Title: Arabidopsis thaliana E3 ubiquitin-protein ligase RGLG5 (RGLG5)

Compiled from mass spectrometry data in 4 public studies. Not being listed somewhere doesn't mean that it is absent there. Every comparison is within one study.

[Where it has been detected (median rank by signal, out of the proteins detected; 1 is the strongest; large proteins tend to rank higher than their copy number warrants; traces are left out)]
root  no. 3000 of 7800 (2 studies, 2100 to 3900)
seedling  no. 3200 of 5800 (1 study)

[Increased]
Cvi-0 vs Col-0, imbibed seeds, polysomal fraction, in seeds of Arabidopsis thaliana accession Cvi-0 vs seeds of Arabidopsis thaliana accession Col-0: 5.4-fold (n=3)

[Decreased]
10 mM KNO3 vs 1 mM KNO3, in Col-0 wild type, in roots of 11-day-old Arabidopsis thaliana seedlings: 1.6-fold (n=4)
10 mM KNO3 vs 1 mM KNO3, in anac mutant, in roots of 11-day-old Arabidopsis thaliana seedlings: 2.4-fold (n=3)